## Arabidopsis thaliana PAP26 Bifunctional purple acid phosphatase 26

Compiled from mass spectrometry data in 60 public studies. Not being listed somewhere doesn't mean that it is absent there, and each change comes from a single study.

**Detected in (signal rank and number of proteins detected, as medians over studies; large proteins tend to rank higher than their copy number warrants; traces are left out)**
* leaf epidermis  rank 320 of 3700 (1 study)
* leaf epidermis (Arabidopsis thaliana with Fusarium graminearum)  rank 450 of 3600 (1 study)
* root  rank 840 of 4800 (7 studies, 180 to 1200)
* mature pollen  rank 760 of 3700 (1 study)
* whole plant  rank 900 of 4600 (5 studies, 750 to 3700)
* rosette  rank 760 of 3100 (4 studies, 480 to 980)
* leaf  rank 730 of 2600 (13 studies, middle half 580 to 850)
* leaf trichomes  rank 450 of 940 (1 study)
* seedling  rank 1000 of 3900 (18 studies, middle half 680 to 1200)
* shoot  rank 1100 of 4400 (5 studies, 850 to 1800)
* seedling (Arabidopsis thaliana with Actinacidiphila bryophytorum)  rank 1100 of 2400 (1 study)
* seedling (Arabidopsis thaliana with Actinacidiphila cocklensis)  rank 1100 of 2400 (1 study)
* cell suspension culture  rank 1700 of 4800 (1 study)
* seed  rank 1700 of 4600 (2 studies, 910 to 2500)
* cultured cells  rank 1700 of 3100 (2 studies, 1500 to 1800)

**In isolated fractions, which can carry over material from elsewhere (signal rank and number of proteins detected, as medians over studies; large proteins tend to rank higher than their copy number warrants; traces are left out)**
* leaf apoplast, apoplastic fluid (Arabidopsis thaliana with Albugo laibachii)  rank 76 of 2000 (1 study)
* hypocotyl, cytosol  rank 120 of 2900 (1 study)
* leaf apoplast, apoplastic fluid (Arabidopsis thaliana with Albugo candida)  rank 150 of 2000 (1 study)
* leaf, apoplastic fluid  rank 130 of 1300 (1 study)
* leaf apoplast, apoplastic fluid  rank 160 of 1400 (2 studies, 72 to 260)
* leaf, cell wall  rank 590 of 2300 (1 study)
* cotyledon, soluble fraction  rank 530 of 1800 (1 study)

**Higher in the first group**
* leaves of Arabidopsis thaliana | amiNAA10 knockdown vs wild type | 1.6× (n=3)
* seedlings of Arabidopsis thaliana Col-0 | 150 mM NaCl for 2 days vs untreated, in Col-0 | 8.6× (n=3)
* 6-day-old Arabidopsis thaliana Col-0 seedlings | lincomycin vs untreated, in Col-0 | 1.6× (n=3)
* Arabidopsis thaliana Col-0 plants | carbon starvation vs control with carbon | 2.3× (n=4)
* Arabidopsis thaliana plants | carbon starvation vs control with carbon, in atg5 knockout | 1.6× (n=4)
* Arabidopsis thaliana plants | carbon starvation vs control with carbon, in atg8 nine-gene mutant | 1.6× (n=4)

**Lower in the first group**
* apoplastic cell wall-associated proteins extracted with CaCl2 from rosettes of Arabidopsis thaliana accession Col-0 | cold acclimation vs non-acclimated | 1.6× (n=4)
* apoplastic cell wall-associated proteins extracted with CaCl2 from rosettes of Arabidopsis thaliana accession N14 | cold acclimation vs non-acclimated | 1.8× (n=4)